Title: Drosophila melanogaster GEO12033p1 (Dmel\CG16986) [Q9VZZ5]

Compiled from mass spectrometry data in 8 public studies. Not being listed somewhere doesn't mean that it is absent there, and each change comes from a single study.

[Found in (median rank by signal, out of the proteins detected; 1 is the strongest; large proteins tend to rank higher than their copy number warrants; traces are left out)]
• whole body  rank 680 of 4300 (2 studies, 480 to 880)
• flight muscle  rank 1100 of 2200 (1 study)
• head  rank 2000 of 5300 (3 studies, 1800 to 3400)
• larva  rank 2100 of 5000 (1 study)
• prepupa  rank 3100 of 6900 (1 study)

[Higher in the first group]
• P. entomophila infection (16 h) vs uninfected [dissected guts of adult female Drosophila melanogaster]: 2× (n=5)

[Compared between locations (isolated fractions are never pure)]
• jump muscle vs flight muscle [Drosophila melanogaster]: 6.4× lower (n=2)